(thale cress) hypothetical protein (At5g09960) in Arabidopsis thaliana

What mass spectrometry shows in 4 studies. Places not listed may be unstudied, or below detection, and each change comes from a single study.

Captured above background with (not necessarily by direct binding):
  streptavidin pull-downs from 5-day-old Arabidopsis thaliana whole seedlings; TurboID-YFP-LTI6b pull-down vs no-bait background control, in Col-0: quantified only in Col-0 LTI6b bait (n=3)
  streptavidin pull-downs from biotin-treated Col-0 seedlings expressing TurboID-YFP-LTI6b vs streptavidin pull-downs from biotin-treated Col-0 seedlings without TurboID construct; TurboID-YFP-LTI6b pull-down vs untagged Col-0 background: quantified only in LTI6b in Col-0 (n=3)
  streptavidin pull-downs from biotin-treated rhm1-1 mutant seedlings expressing TurboID-YFP-LTI6b vs streptavidin pull-downs from biotin-treated rhm1-1 mutant seedlings without TurboID construct; TurboID-YFP-LTI6b pull-down vs untagged rhm1-1 background: quantified only in LTI6b in rhm1-1 (n=3)
  streptavidin pull-downs of biotinylated proteins from five-day-old Arabidopsis thaliana seedlings; TurboID-YFP-REM1.2 vs Col-0 without TurboID, both in 0.5 M sorbitol for 15 min: quantified only in REM1.2 sorbitol (n=3)
  streptavidin pull-downs from 7-day-old Arabidopsis thaliana seedlings expressing TurboID-Venus-ROP6 vs streptavidin pull-downs from 7-day-old Arabidopsis thaliana seedlings expressing TurboID-YFP; TurboID-ROP6 pull-down vs TurboID-YFP alone, both mock-treated: quantified only in ROP6 mock (n=3)
  streptavidin pull-downs from 7-day-old Arabidopsis thaliana seedlings expressing TurboID-Venus-ROP6 vs streptavidin pull-downs from 7-day-old Arabidopsis thaliana seedlings expressing TurboID-YFP; TurboID-ROP6 pull-down vs TurboID-YFP alone, both IAA-treated: 25-fold (n=3)
  miniTurbo proximity-labelling pull-downs from Arabidopsis thaliana seedlings; NRL5-miniTurbo pull-down vs promoter-only YFP-miniTurbo, both on control plates: 5.4-fold (n=6)
  miniTurbo proximity-labelling pull-downs from Arabidopsis thaliana seedlings; NRL5-miniTurbo pull-down vs promoter-only YFP-miniTurbo, both under low water potential: 5.1-fold (n=4)
  miniTurbo proximity-labelling pull-downs from Arabidopsis thaliana seedlings; NRL5 P335L-miniTurbo pull-down vs promoter-only YFP-miniTurbo, both on control plates: 3.6-fold (n=6)

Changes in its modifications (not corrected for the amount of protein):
  S67 phosphorylation (AT5G09960): Arabidopsis thaliana suspension cell cultures; phosphite vs phosphate-starved: 61-fold lower (n=3)